## Sus scrofa TRAPPC2L – Trafficking protein particle complex subunit 2-like protein [F1S6M0]

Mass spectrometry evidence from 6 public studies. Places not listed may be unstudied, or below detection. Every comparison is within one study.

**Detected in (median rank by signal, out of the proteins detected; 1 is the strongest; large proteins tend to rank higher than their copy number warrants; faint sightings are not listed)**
stomach fundus — rank 1000 of 2400 (1 study)
pancreatic ductal organoids — rank 3000 of 8300 (1 study)
lung — rank 2700 of 4600 (1 study)
longissimus dorsi muscle — rank 3300 of 5100 (1 study)
pituitary gland — rank 3800 of 6400 (1 study)
lung — rank 3800 of 6100 (1 study)

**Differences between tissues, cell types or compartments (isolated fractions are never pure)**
jejunum vs proximal colon, in gastrointestinal mucus of adult pig: 1.4-fold lower (n=3)